## Zea mays LOC100280657 (60S ribosomal protein L4-1)

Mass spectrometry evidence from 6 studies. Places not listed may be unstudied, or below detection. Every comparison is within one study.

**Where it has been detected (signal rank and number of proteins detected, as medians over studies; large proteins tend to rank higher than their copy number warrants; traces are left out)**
- leaf  #250 of 1500 (3 studies, 210 to 510)
- root (Zea mays with Herbaspirillum seropedicae)  #480 of 1000 (1 study)
- root  #520 of 1000 (3 studies, 410 to 540)

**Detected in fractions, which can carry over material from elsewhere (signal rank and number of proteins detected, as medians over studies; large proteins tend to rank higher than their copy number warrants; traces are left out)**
- root apoplast, apoplastic fluid  #180 of 1200 (1 study)

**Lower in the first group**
- water stress vs well-watered, in leaves of drought-sensitive popcorn inbred line L61 (Zea mays var. everta): 7.4× (n=3)